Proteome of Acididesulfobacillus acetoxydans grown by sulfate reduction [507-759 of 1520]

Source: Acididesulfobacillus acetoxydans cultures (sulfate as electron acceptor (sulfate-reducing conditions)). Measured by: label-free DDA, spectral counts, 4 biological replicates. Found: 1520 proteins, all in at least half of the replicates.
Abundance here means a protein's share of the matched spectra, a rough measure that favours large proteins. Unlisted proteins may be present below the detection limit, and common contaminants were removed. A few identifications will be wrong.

| symbol | protein id | protein | abundance (%) | detected in |
| --- | --- | --- | --- | --- |
| thyX | A0A8S0WLM2 | Flavin-dependent thymidylate synthase | 0.038 | 4/4 |
| DEACI_1265 | A0A8S0WF24 | Cobalamin (Vitamin B12)-binding domain protein | 0.038 | 4/4 |
| DEACI_2049 | A0A8S0WA67 | Mannose-1-phosphate guanyltransferase | 0.038 | 4/4 |
| DEACI_2545 | A0A8S0XY66 | serine-type D-Ala-D-Ala carboxypeptidase | 0.038 | 4/4 |
| aspS | A0A8S0WGA1 | Aspartate--tRNA(Asp/Asn) ligase | 0.038 | 4/4 |
| glgA | A0A8S0X0U8 | Glycogen synthase | 0.038 | 4/4 |
| DEACI_2009 | A0A8S0W901 | N-acetylglucosamine-6-phosphate deacetylase | 0.038 | 4/4 |
| murA | A0A8S0Y4E0 | UDP-N-acetylglucosamine 1-carboxyvinyltransferase | 0.036 | 4/4 |
| DEACI_2844 | A0A8S0WZU4 | Peptidase S1C | 0.036 | 4/4 |
| DEACI_0846 | A0A8S0Y449 | DAK2 domain fusion protein YloV | 0.036 | 4/4 |
| DEACI_0118 | A0A8S0WDS1 | Acetoacetate-CoA ligase/acetate-CoA ligase | 0.036 | 4/4 |
| glpK | A0A8S0WKX7 | Glycerol kinase | 0.036 | 4/4 |
| DEACI_2905 | A0A8S0XCE1 | Transcriptional regulator, AbrB | 0.036 | 4/4 |
| DEACI_0069 | A0A8S0XB46 | LarA-like N-terminal domain-containing protein | 0.036 | 4/4 |
| DEACI_2790 | A0A8S0Y0Q8 | Arsenite methyltransferase | 0.036 | 4/4 |
| DEACI_1266 | A0A8S0VWA2 | Trimethylamine methyltransferase MttB | 0.036 | 4/4 |
| DEACI_3137 | A0A8S0X1Z1 | 3-deoxy-8-phosphooctulonate synthase/3-deoxy-7-phosphoheptulonate synthase | 0.036 | 4/4 |
| DEACI_0127 | A0A8S0Y048 | CRISPR-associated protein TM1802 | 0.036 | 4/4 |
| DEACI_2399 | A0A8S0WYY6 | Conserved protein | 0.036 | 4/4 |
| DEACI_0234 | A0A8S0WHV0 | Flagellar Assembly Protein A N-terminal region domain-containing protein | 0.036 | 4/4 |
| DEACI_1943 | A0A8S0W7Y6 | Acetyl-CoA acetyltransferase | 0.036 | 4/4 |
| trmFO | A0A8S0X6I7 | Methylenetetrahydrofolate--tRNA-(uracil-5-)-methyltransferase TrmFO | 0.036 | 4/4 |
| purF | A0A8S0X4Q0 | Amidophosphoribosyltransferase | 0.036 | 4/4 |
| DEACI_1390 | A0A8S0WFI1 | CBS domain pair protein | 0.034 | 4/4 |
| dxs | A0A8S0WGR8 | 1-deoxy-D-xylulose-5-phosphate synthase | 0.034 | 4/4 |
| DEACI_0225 | A0A8S0W684 | C-terminal-processing peptidase S41A | 0.034 | 4/4 |
| DEACI_4122 | A0A8S0WAB2 | CobQ/CobB/MinD/ParA nucleotide binding domain protein | 0.034 | 4/4 |
| DEACI_1106 | A0A8S0VW74 | GrpB/Dephospho-CoA kinase | 0.034 | 4/4 |
| DEACI_1467 | A0A8S0XBR2 | FmdE, Molybdenum formylmethanofuran dehydrogenase operon protein | 0.034 | 4/4 |
| DEACI_1590 | A0A8S0Y357 | SHOCT domain protein | 0.034 | 4/4 |
| DEACI_1613 | A0A8S0X4P3 | Ferredoxin | 0.034 | 4/4 |
| DEACI_2826 | A0A8S0Y3U3 | HEAT repeat protein | 0.034 | 4/4 |
| DEACI_0955 | A0A8S0W7J6 | D-ribose-binding protein | 0.034 | 4/4 |
| DEACI_0879 | A0A8S0XVD0 | Isocitrate dehydrogenase | 0.034 | 4/4 |
| DEACI_2580 | A0A8S0WGP5 | GntR bacterial regulatory protein HTH signature | 0.034 | 4/4 |
| mcsB | A0A8S0WEE4 | Protein-arginine kinase | 0.034 | 4/4 |
| DEACI_2106 | A0A8S0W836 | 2-oxoglutarate synthase subunit KorB | 0.034 | 4/4 |
| uvrB | A0A8S0XAC8 | UvrABC system protein B | 0.034 | 4/4 |
| DEACI_0479 | A0A8S0WIC9 | 1-deoxy-D-xylulose-5-phosphate synthase | 0.034 | 4/4 |
| DEACI_1279 | A0A8S0XB11 | Aldehyde ferredoxin oxidoreductase | 0.034 | 4/4 |
| rnmV | A0A8S0XUZ1 | Ribonuclease M5 | 0.034 | 4/4 |
| DEACI_0805 | A0A8S0XCS4 | Phosphate propanoyltransferase | 0.034 | 4/4 |
| DEACI_2374 | A0A8S0XXG4 | GTP diphosphokinase | 0.034 | 4/4 |
| DEACI_0403 | A0A8S0XAG3 | Cyclic pyranopterin phosphate synthase | 0.034 | 4/4 |
| DEACI_2595 | A0A8S0XY23 | 5'-nucleotidase | 0.034 | 4/4 |
| DEACI_2351 | A0A8S0WP49 | Preprotein translocase, YajC subunit | 0.034 | 4/4 |
| DEACI_2098 | A0A8S0WYD9 | Uncharacterized ACR, COG1993 | 0.034 | 4/4 |
| hutU | A0A8S0W209 | Urocanate hydratase | 0.034 | 4/4 |
| DEACI_2614 | A0A8S0W3U7 | Transcriptional regulator Spx | 0.034 | 4/4 |
| DEACI_1936 | A0A8S0Y2X2 | Uncharacterized protein | 0.034 | 4/4 |
| DEACI_2480 | A0A8S0WZ59 | Acetyl-CoA carboxylase | 0.034 | 4/4 |
| DEACI_0963 | A0A8S0WQC4 | Riboflavin biosynthesis protein | 0.034 | 4/4 |
| DEACI_2821 | A0A8S0X6C8 | Succinate-CoA ligase (ADP-forming) | 0.033 | 4/4 |
| DEACI_2452 | A0A8S0VXC6 | NTF2-like domain protein | 0.033 | 4/4 |
| DEACI_1276 | A0A8S0VWA3 | Aldehyde dehydrogenase family | 0.033 | 4/4 |
| trpC | A0A8S0WGQ3 | Indole-3-glycerol phosphate synthase | 0.033 | 4/4 |
| DEACI_0991 | A0A8S0W765 | Selenium-dependent molybdenum hydroxylase system protein, YqeB | 0.033 | 4/4 |
| purD | A0A8S0WN31 | Phosphoribosylamine--glycine ligase | 0.033 | 4/4 |
| DEACI_2463 | A0A8S0WPA8 | Small, acid-soluble spore proteins, alpha/beta type | 0.033 | 4/4 |
| DEACI_1652 | A0A8S0W7P8 | Lactate utilization protein B | 0.032 | 4/4 |
| rpmC | A0A8S0W6U4 | Large ribosomal subunit protein uL29 | 0.032 | 4/4 |
| rex | A0A8S0WKK6 | Redox-sensing transcriptional repressor Rex | 0.032 | 4/4 |
| DEACI_1578 | A0A8S0VX65 | Acyl-CoA dehydrogenase member 9, mitochondrial | 0.032 | 4/4 |
| DEACI_1394 | A0A8S0WX54 | Mutator family transposase | 0.032 | 4/4 |
| DEACI_1908 | A0A8S0WND8 | CBS domain protein | 0.032 | 4/4 |
| DEACI_0301 | A0A8S0W9Z3 | Aldehyde oxidase and xanthine dehydrogenase, a/b hammerhead domain protein | 0.032 | 4/4 |
| fdhD | A0A8S0W2J8 | Sulfur carrier protein FdhD | 0.032 | 4/4 |
| DEACI_1923 | A0A8S0W7Y1 | Methylmalonyl-CoA mutase C-terminal domain protein | 0.032 | 4/4 |
| ftsE | A0A8S0WDZ0 | Cell division ATP-binding protein FtsE | 0.032 | 4/4 |
| DEACI_1551 | A0A8S0W3F2 | Ferredoxin | 0.032 | 4/4 |
| DEACI_2642 | A0A8S0W8Q8 | AMP-dependent synthetase/ligase | 0.032 | 4/4 |
| DEACI_2848 | A0A8S0Y3K8 | Aminotransferase class I and II | 0.032 | 4/4 |
| hisA | A0A8S0XCF9 | 1-(5-phosphoribosyl)-5-[(5-phosphoribosylamino)methylideneamino] imidazole-4-carboxamide isomerase | 0.032 | 4/4 |
| DEACI_2069 | A0A8S0WA60 | Cell wall binding repeat 2 | 0.032 | 4/4 |
| DEACI_2431 | A0A8S0VXC0 | DsrE protein | 0.032 | 4/4 |
| gltX | A0A8S0XXG8 | Glutamate--tRNA ligase | 0.032 | 4/4 |
| DEACI_0123 | A0A8S0VYA6 | CRISPR-associated protein, TM1812 family | 0.031 | 4/4 |
| DEACI_0376 | A0A8S0W6D3 | Fructose-1,6-bisphosphatase | 0.031 | 4/4 |
| DEACI_0141 | A0A8S0Y1J3 | Stage 0 sporulation protein A homolog | 0.031 | 4/4 |
| DEACI_3785 | A0A8S0X7J9 | Glutathione-binding protein GsiB | 0.031 | 4/4 |
| secY | A0A8S0WWB5 | Protein translocase subunit SecY | 0.031 | 4/4 |
| DEACI_1355 | A0A8S0WF62 | nitrate reductase (quinone) | 0.031 | 4/4 |
| DEACI_1765 | A0A8S0X6I5 | Isoprenyl transferase | 0.031 | 4/4 |
| DEACI_1349 | A0A8S0WXK9 | Periplasmic binding protein domain | 0.031 | 4/4 |
| DEACI_1575 | A0A8S0WFD0 | 4-hydroxy-2-oxovalerate aldolase | 0.031 | 4/4 |
| murG | A0A8S0W573 | UDP-N-acetylglucosamine--N-acetylmuramyl-(pentapeptide) pyrophosphoryl-undecaprenol N-acetylglucosamine transferase | 0.031 | 4/4 |
| DEACI_1097 | A0A8S0WMB6 | DUF3787 domain-containing protein | 0.031 | 4/4 |
| DEACI_0363 | A0A8S0XAE5 | UDP-N-acetylglucosamine 2-epimerase (non-hydrolyzing) | 0.031 | 4/4 |
| DEACI_0327 | A0A8S0X320 | C-terminal-processing peptidase S41A | 0.03 | 4/4 |
| nadA | A0A8S0X3A6 | Quinolinate synthase | 0.03 | 4/4 |
| DEACI_2516 | A0A8S0XC72 | Farnesyl diphosphate synthase | 0.03 | 4/4 |
| DEACI_1577 | A0A8S0WN10 | Uncharacterized protein | 0.03 | 4/4 |
| DEACI_1506 | A0A8S0VX44 | Type II secretion system protein E | 0.03 | 4/4 |
| DEACI_0759 | A0A8S0W6S0 | Formate C-acetyltransferase | 0.03 | 4/4 |
| DEACI_0503 | A0A8S0WWH1 | Phage shock protein, PspC, N-terminal | 0.03 | 4/4 |
| DEACI_0325 | A0A8S0W1Q1 | ABC-type sugar transport system, periplasmic component | 0.03 | 4/4 |
| DEACI_2839 | A0A8S0WH31 | DNA topoisomerase (ATP-hydrolyzing) | 0.03 | 4/4 |
| DEACI_4032 | A0A8S0WA76 | DNA recombination RmuC | 0.03 | 4/4 |
| DEACI_0744 | A0A8S0WLN5 | Hemerythrin HHE cation binding domain protein | 0.03 | 4/4 |
| DEACI_0899 | A0A8S0WHH0 | Erythrocyte band 7 integral membrane protein | 0.03 | 4/4 |
| pyrH | A0A8S0VY35 | Uridylate kinase | 0.029 | 4/4 |
| DEACI_2074 | A0A8S0W384 | D-lysine 5,6-aminomutase alpha subunit | 0.029 | 4/4 |
| DEACI_2866 | A0A8S0VXR2 | Formate dehydrogenase, nitrate-inducible, major subunit | 0.029 | 4/4 |
| mutS | A0A8S0WGJ1 | DNA mismatch repair protein MutS | 0.029 | 4/4 |
| DEACI_0881 | A0A8S0W6Y0 | NADPH-dependent FMN reductase | 0.029 | 4/4 |
| DEACI_2332 | A0A8S0Y360 | Acetolactate synthase small subunit | 0.029 | 4/4 |
| folE | A0A8S0WFR2 | GTP cyclohydrolase 1 | 0.029 | 4/4 |
| DEACI_1820 | A0A8S0XWP5 | Dimethyl sulfoxide reductase DmsA | 0.029 | 4/4 |
| DEACI_0287 | A0A8S0Y4I6 | Amidohydrolase family | 0.029 | 4/4 |
| DEACI_2823 | A0A8S0W4H0 | Succinate-CoA ligase (ADP-forming) | 0.029 | 4/4 |
| DEACI_0401 | A0A8S0WL19 | TPR repeat region circular profile | 0.029 | 4/4 |
| minC | A0A8S0WKK3 | Probable septum site-determining protein MinC | 0.029 | 4/4 |
| DEACI_0788 | A0A8S0VYA3 | G5 domain protein | 0.029 | 4/4 |
| DEACI_2033 | A0A8S0Y3M4 | Thioredoxin reductase | 0.028 | 4/4 |
| DEACI_1391 | A0ABM9RBS2 | Thioesterase protein | 0.028 | 4/4 |
| DEACI_2022 | A0A8S0XCA2 | Metal-sensitive transcriptional repressor | 0.028 | 4/4 |
| ispDF | A0A8S0W1W6 | Bifunctional enzyme IspD/IspF | 0.028 | 4/4 |
| DEACI_0049 | A0A8S0XUH5 | Radical SAM-linked protein | 0.028 | 4/4 |
| fmt | A0A8S0X0T5 | Methionyl-tRNA formyltransferase | 0.028 | 4/4 |
| DEACI_2473 | A0ABM9REX9 | Transcriptional regulator | 0.027 | 4/4 |
| sbcD | A0A8S0WEC3 | Nuclease SbcCD subunit D | 0.027 | 4/4 |
| DEACI_0579 | A0A8S0X3B3 | Agmatinase | 0.027 | 4/4 |
| DEACI_1836 | A0A8S0VWS6 | Sulfite reductase (NADPH) | 0.027 | 4/4 |
| DEACI_2494 | A0A8S0Y397 | Prokaryotic signal transducing protein | 0.027 | 4/4 |
| DEACI_0535 | A0A8S0VW17 | Alkylhydroperoxidase AhpD core domain protein | 0.027 | 4/4 |
| uvrA | A0A8S0Y1N1 | UvrABC system protein A | 0.027 | 4/4 |
| smc | A0A8S0WHI2 | Chromosome partition protein Smc | 0.027 | 4/4 |
| DEACI_0882 | A0A8S0X3M8 | Uncharacterized ArCR, COG2043 | 0.027 | 4/4 |
| DEACI_2551 | A0A8S0WZA5 | Peptidase M42, domain 2 | 0.027 | 4/4 |
| DEACI_1339 | A0A8S0XB27 | Alanine racemase | 0.027 | 4/4 |
| DEACI_2638 | A0A8S0XXX1 | 4Fe-4S ferredoxin iron-sulfur binding domain protein | 0.027 | 4/4 |
| DEACI_2380 | A0A8S0VX91 | Metal-sensitive transcriptional repressor | 0.027 | 4/4 |
| DEACI_0885 | A0A8S0VVY9 | Undecaprenyldiphospho-muramoylpentapeptide beta-N-acetylglucosaminyltransferase | 0.027 | 4/4 |
| DEACI_1099 | A0A8S0XAX6 | Cysteine-rich domain protein | 0.027 | 4/4 |
| obg | A0A8S0X2Q7 | GTPase Obg | 0.027 | 4/4 |
| nnrE | A0A8S0Y2D9 | Bifunctional NAD(P)H-hydrate repair enzyme | 0.027 | 4/4 |
| moaC | A0A8S0WX52 | Cyclic pyranopterin monophosphate synthase | 0.027 | 4/4 |
| DEACI_2611 | A0A8S0X5U7 | ATPase, AAA-type, core | 0.027 | 4/4 |
| DEACI_1128 | A0A8S0Y2A9 | 2-hydroxy-3-oxopropionate reductase | 0.027 | 4/4 |
| DEACI_0277 | A0A8S0Y4I4 | 5-methylthioadenosine/S-adenosylhomocysteine deaminase | 0.027 | 4/4 |
| rpmG | A0A8S0XAM7 | Large ribosomal subunit protein bL33 | 0.026 | 4/4 |
| DEACI_0243 | A0A8S0XUP0 | Carboxypeptidase, regulatory domain protein | 0.026 | 4/4 |
| DEACI_2872 | A0A8S0W970 | RCC1 domain-containing protein, alpha-tubulin suppressor | 0.026 | 4/4 |
| DEACI_0262 | A0A8S0X717 | Flagellar motor switch FliN/Type III secretion HrcQb | 0.026 | 4/4 |
| DEACI_1510 | A0A8S0XW80 | D21 class N6 adenine-specific DNA methyltransferase signature | 0.026 | 4/4 |
| tnaA | A0A8S0VXQ2 | Tryptophanase | 0.026 | 4/4 |
| DEACI_1291 | A0A8S0W2D9 | Pyrimidine-nucleoside phosphorylase | 0.026 | 4/4 |
| trpS | A0A8S0XAT2 | Tryptophan--tRNA ligase | 0.026 | 4/4 |
| murB | A0A8S0XCW5 | UDP-N-acetylenolpyruvoylglucosamine reductase | 0.026 | 4/4 |
| mreB | A0A8S0W6C3 | Cell shape-determining protein MreB | 0.026 | 4/4 |
| ychF | A0A8S0WVQ8 | Ribosome-binding ATPase YchF | 0.026 | 4/4 |
| DEACI_1155 | A0A8S0WWX2 | Pyridoxamine 5'-phosphate oxidase | 0.025 | 4/4 |
| DEACI_1079 | A0A8S0XAX0 | Conserved domain protein | 0.025 | 4/4 |
| DEACI_1722 | A0A8S0WHC7 | Dimethyl sulfoxide reductase DmsA | 0.025 | 4/4 |
| mtaD | A0A8S0W4Z5 | 5-methylthioadenosine/S-adenosylhomocysteine deaminase | 0.025 | 4/4 |
| DEACI_2058 | A0A8S0WFV9 | Periplasmic binding protein domain | 0.025 | 4/4 |
| pheS | A0A8S0WVZ3 | Phenylalanine--tRNA ligase alpha subunit | 0.025 | 4/4 |
| tatA | A0A8S0W4F2 | Sec-independent protein translocase protein TatA | 0.025 | 4/4 |
| DEACI_1116 | A0A8S0VW80 | Acyl-CoA dehydrogenase | 0.025 | 4/4 |
| hcp | A0A8S0W699 | Hydroxylamine reductase | 0.025 | 4/4 |
| hisS | A0A8S0WYW9 | Histidine--tRNA ligase | 0.025 | 4/4 |
| DEACI_0621 | A0A8S0Y1U5 | Ketoisovalerate oxidoreductase subunit VorB | 0.025 | 4/4 |
| DEACI_0614 | A0A8S0W1V2 | HTH-type transcriptional regulatory protein TyrR | 0.025 | 4/4 |
| DEACI_1027 | A0A8S0WM81 | CobQ/CobB/MinD/ParA nucleotide binding domain protein | 0.025 | 4/4 |
| DEACI_1643 | A0A8S0X4Q4 | 2-aminoethylphosphonate-pyruvate transaminase | 0.025 | 4/4 |
| DEACI_1081 | A0A8S0W285 | Alpha/Beta hydrolase fold | 0.025 | 4/4 |
| DEACI_1856 | A0A8S0VWT2 | Benzoyl-CoA reductase subunit B | 0.025 | 4/4 |
| DEACI_1749 | A0A8S0XCK6 | DUF3786 domain-containing protein | 0.025 | 4/4 |
| DEACI_1044 | A0A8S0WWM7 | PIN domain protein | 0.025 | 4/4 |
| DEACI_0748 | A0A8S0W1X7 | Alcohol dehydrogenase, iron-type, conserved site | 0.025 | 4/4 |
| tmk | A0A8S0XWQ5 | Thymidylate kinase | 0.025 | 4/4 |
| trpD | A0A8S0WPN4 | Anthranilate phosphoribosyltransferase | 0.025 | 4/4 |
| DEACI_1981 | A0A8S0Y2X0 | Rhamnose ABC transporter, rhamnose-binding protein | 0.025 | 4/4 |
| DEACI_0696 | A0A8S0XV71 | PIN domain protein | 0.025 | 4/4 |
| DEACI_2498 | A0A8S0WPS5 | Stage III sporulation protein AG | 0.025 | 4/4 |
| DEACI_2597 | A0A8S0XC30 | DegV domain-containing protein CPE0026 | 0.025 | 4/4 |
| DEACI_1646 | A0A8S0VWL2 | Precorrin-6A reductase | 0.025 | 4/4 |
| aroK | A0A8S0WYP1 | Multifunctional fusion protein | 0.025 | 4/4 |
| DEACI_4117 | A0A8S0WRH2 | DUF5320 domain-containing protein | 0.025 | 4/4 |
| DEACI_0228 | A0A8S0WDV8 | Efflux transporter, RND family, MFP subunit | 0.025 | 4/4 |
| rpsZ | A0A8S0WLR8 | Small ribosomal subunit protein uS14 | 0.023 | 4/4 |
| DEACI_2834 | A0A8S0WZT9 | Heat shock hsp20 proteins family profile | 0.023 | 4/4 |
| DEACI_2572 | A0A8S0X5Z0 | Spore_ytfJ: sporulation protein YtfJ | 0.023 | 4/4 |
| DEACI_2088 | A0A8S0WYD3 | Glycosyltransferase family 36 | 0.023 | 4/4 |
| DEACI_1824 | A0A8S0WXV8 | Uncharacterized protein | 0.023 | 4/4 |
| DEACI_0201 | A0A8S0Y1K7 | GDP-6-deoxy-D-mannose reductase | 0.023 | 4/4 |
| DEACI_2579 | A0A8S0VXM3 | Uncharacterized protein | 0.023 | 4/4 |
| DEACI_0022 | A0A8S0WR72 | BREX system P-loop protein BrxC | 0.023 | 4/4 |
| rsfS | A0A8S0WKI3 | Ribosomal silencing factor RsfS | 0.023 | 4/4 |
| atpC | A0A8S0Y1N7 | ATP synthase epsilon chain | 0.023 | 4/4 |
| DEACI_2604 | A0A8S0VXI1 | Hydantoinase/oxoprolinase | 0.023 | 4/4 |
| DEACI_1896 | A0A8S0WFP7 | Cob(I)alamin adenosyltransferase | 0.023 | 4/4 |
| hisZ | A0A8S0VXX7 | ATP phosphoribosyltransferase regulatory subunit | 0.023 | 4/4 |
| def | A0A8S0WHK3 | Peptide deformylase | 0.023 | 4/4 |
| carA | A0A8S0W703 | Carbamoyl phosphate synthase small chain | 0.023 | 4/4 |
| mqnE | A0A8S0WGB4 | Aminodeoxyfutalosine synthase | 0.023 | 4/4 |
| DEACI_0412 | A0A8S0WL26 | endopeptidase La | 0.023 | 4/4 |
| nadD | A0A8S0XUG5 | Probable nicotinate-nucleotide adenylyltransferase | 0.023 | 4/4 |
| DEACI_1091 | A0A8S0W288 | NADH-dependent phenylglyoxylate dehydrogenase subunit epsilon | 0.023 | 4/4 |
| DEACI_3800 | A0A8S0Y4W5 | Fumarate reductase/succinate dehydrogenase flavoprotein domain protein | 0.023 | 4/4 |
| DEACI_1966 | A0A8S0WGX5 | AsnC protein | 0.023 | 4/4 |
| DEACI_1552 | A0A8S0W884 | DsrE/DsrF-like family | 0.023 | 4/4 |
| DEACI_1023 | A0A8S0X3U3 | ABC transporter | 0.023 | 4/4 |
| DEACI_0993 | A0A8S0X3S9 | Glycosyl transferase | 0.023 | 3/4 |
| DEACI_0827 | A0A8S0WQP3 | Phosphate acetyltransferase | 0.023 | 4/4 |
| DEACI_0482 | A0A8S0WA91 | 5-dehydro-4-deoxy-D-glucuronate isomerase | 0.023 | 4/4 |
| DEACI_0241 | A0A8S0Y1L6 | O-antigen ligase-related protein | 0.023 | 4/4 |
| DEACI_1719 | A0A8S0Y3Z7 | Molybdopterin oxidoreductase | 0.023 | 4/4 |
| DEACI_0866 | A0A8S0Y437 | Probable nitronate monooxygenase | 0.023 | 4/4 |
| DEACI_1777 | A0A8S0WN83 | Indolepyruvate oxidoreductase subunit IorA | 0.023 | 4/4 |
| DEACI_1511 | A0A8S0W2P7 | Type III restriction enzyme, res subunit | 0.023 | 4/4 |
| DEACI_0519 | A0A8S0XVF8 | Lytic transglycosylase catalytic | 0.023 | 4/4 |
| DEACI_1991 | A0A8S0XYP6 | Dipeptide epimerase | 0.023 | 4/4 |
| DEACI_1484 | A0A8S0WG33 | DNA polymerase III, clamp loader complex, gamma/delta/delta subunit, C-terminal | 0.023 | 4/4 |
| DEACI_0303 | A0A8S0X190 | Peptidase S11 D-alanyl-D-alanine carboxypeptidase 1 | 0.023 | 4/4 |
| DEACI_0186 | A0A8S0X2X1 | Mannose-1-phosphate guanylyltransferase | 0.023 | 4/4 |
| DEACI_0314 | A0A8S0XUS4 | DNA-directed RNA polymerase | 0.023 | 4/4 |
| DEACI_1039 | A0A8S0XAT9 | Glycoside hydrolase superfamily | 0.023 | 4/4 |
| DEACI_1916 | A0A8S0WFQ5 | CaiB/baiF CoA-transferase protein C7orf10 homolog | 0.023 | 4/4 |
| rimO | A0A8S0X6G2 | Ribosomal protein uS12 methylthiotransferase RimO | 0.023 | 4/4 |
| DEACI_2556 | A0A8S0XC64 | Dinucleotide-utilizing enzyme possibly involved in molybdopterin or thiamin biosynthesis | 0.023 | 4/4 |
| DEACI_1855 | A0A8S0WFN1 | 2-hydroxyglutaryl-CoA dehydratase, D-component | 0.023 | 3/4 |
| rbfA | A0A8S0XZP9 | Ribosome-binding factor A | 0.021 | 4/4 |
| DEACI_0636 | A0A8S0XV38 | Polymerase beta nucleotidyltransferase domain-containing protein | 0.021 | 4/4 |
| prs | A0A8S0WE65 | Ribose-phosphate pyrophosphokinase | 0.021 | 4/4 |
| DEACI_2381 | A0A8S0WP64 | Thioredoxin | 0.021 | 4/4 |
| DEACI_2858 | A0A8S0Y3L3 | Penicillin-binding protein 1A | 0.021 | 4/4 |
| pyrF | A0A8S0VYB1 | Orotidine 5'-phosphate decarboxylase | 0.021 | 4/4 |
| rpoZ | A0A8S0WHP3 | DNA-directed RNA polymerase subunit omega | 0.021 | 4/4 |
| secD | A0A8S0WYV4 | Protein translocase subunit SecD | 0.021 | 4/4 |
| DEACI_2884 | A0A8S0XZ37 | Integrator complex subunit 11 | 0.021 | 4/4 |
| DEACI_0207 | A0A8S0WVH0 | 4-hydroxybutyryl-CoA dehydratase/vinylacetyl-CoA-Delta-isomerase | 0.021 | 4/4 |
| DEACI_0390 | A0A8S0VVL5 | Spore cortex-lytic enzyme | 0.021 | 4/4 |
| DEACI_0491 | A0A8S0X7E2 | 2-dehydro-3-deoxy-phosphogluconate aldolase | 0.021 | 4/4 |
| DEACI_4019 | A0A8S0XD71 | Uncharacterized protein | 0.021 | 4/4 |
| hisF | A0A8S0Y3U1 | Imidazole glycerol phosphate synthase subunit HisF | 0.021 | 4/4 |
| comB | A0A8S0Y060 | Probable 2-phosphosulfolactate phosphatase | 0.021 | 4/4 |
| dxr | A0A8S0XZQ8 | 1-deoxy-D-xylulose 5-phosphate reductoisomerase | 0.021 | 4/4 |
| DEACI_2851 | A0A8S0X6B6 | 23S rRNA (Uracil(1939)-C(5))-methyltransferase RlmD | 0.021 | 4/4 |
| DEACI_0998 | A0A8S0Y274 | histidine kinase | 0.021 | 4/4 |
| DEACI_1273 | A0A8S0Y4Z4 | Sporulation protein YqfD | 0.021 | 4/4 |
| DEACI_1035 | A0A8S0WEU2 | Amino acid/polyamine transporter I | 0.021 | 4/4 |
| DEACI_1744 | A0A8S0X0G8 | Conserved protein with an ATPase domain | 0.021 | 4/4 |
| DEACI_0476 | A0A8S0Y4U6 | ABC transporter, solute-binding protein | 0.021 | 4/4 |
| gatC | A0A8S0XCF6 | Aspartyl/glutamyl-tRNA(Asn/Gln) amidotransferase subunit C | 0.021 | 4/4 |
| DEACI_1919 | A0A8S0Y2V8 | Formylmethanofuran dehydrogenase subunit E | 0.021 | 4/4 |
| DEACI_2488 | A0A8S0W8F9 | Multimeric flavodoxin WrbA | 0.021 | 4/4 |
| DEACI_2050 | A0A8S0W5I8 | DegT/DnrJ/EryC1/StrS aminotransferase family | 0.021 | 4/4 |
| aroD | A0A8S0WG52 | 3-dehydroquinate dehydratase | 0.021 | 4/4 |
| nadK | A0A8S0X609 | NAD kinase | 0.021 | 4/4 |
| rpmE | A0A8S0W1R1 | Large ribosomal subunit protein bL31 | 0.021 | 4/4 |
| DEACI_1135 | A0A8S0WF03 | Uncharacterized protein | 0.021 | 3/4 |
| DEACI_1389 | A0A8S0WXN3 | Aminotransferase class I and II | 0.021 | 4/4 |